## LDBPK_301910 (Succinyl-coa:3-ketoacid-coenzyme a transferase-like protein) in Leishmania donovani

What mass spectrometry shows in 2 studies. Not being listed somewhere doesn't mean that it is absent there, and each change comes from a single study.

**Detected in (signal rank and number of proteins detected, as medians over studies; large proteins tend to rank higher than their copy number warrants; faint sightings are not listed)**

• axenic amastigotes — no. 1200 of 2500 (1 study)
• cultured cells — no. 3000 of 5800 (2 studies, 2900 to 3100)

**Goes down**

• 48 h spermidine starvation vs spermidine-supplemented 0 h — Leishmania donovani spermidine synthase deletion (del-spdsyn) promastigotes — 1.4× (n=3)